Gallus gallus Uncharacterized protein (NAP1L4) [F1P1B7]

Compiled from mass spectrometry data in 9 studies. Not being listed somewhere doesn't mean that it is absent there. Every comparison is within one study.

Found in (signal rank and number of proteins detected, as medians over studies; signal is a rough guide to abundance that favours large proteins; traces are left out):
* embryonic fibroblasts	no. 160 of 2300 (1 study)
* skeletal muscle	no. 230 of 1000 (1 study)
* chondrogenic micromass culture	no. 690 of 5900 (1 study)
* brain	no. 780 of 6300 (1 study)
* DT40 cells	no. 710 of 5100 (2 studies, 500 to 920)
* midbrain	no. 960 of 5800 (1 study)
* liver	no. 1100 of 3300 (2 studies, 550 to 1600)
* bursa of Fabricius (Gallus gallus with Reticuloendotheliosis virus)	no. 1500 of 5600 (1 study)